## CSE1L, Exportin-2, Equus caballus

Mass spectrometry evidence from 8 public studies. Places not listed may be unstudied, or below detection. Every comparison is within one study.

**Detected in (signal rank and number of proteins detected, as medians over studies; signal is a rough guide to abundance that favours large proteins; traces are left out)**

- myofibroblasts; #530 of 3200 (1 study)
- synovial fluid; #280 of 670 (1 study)
- right ventricle; #1100 of 4600 (1 study)
- yolk sac fluid; #430 of 660 (1 study)
- left atrium; #1100 of 3800 (2 studies, 1100 to 1200)
- right atrium; #1200 of 3900 (2 studies, 930 to 1500)
- left ventricle; #1200 of 3600 (2 studies, 960 to 1500)
- endometrium; #920 of 2000 (1 study)
- articular cartilage; #1500 of 3000 (1 study)
- deep digital flexor tendon; #1800 of 3900 (1 study)
- superficial digital flexor tendon; #2100 of 4600 (1 study)
- common digital extensor tendon; #2100 of 3800 (1 study)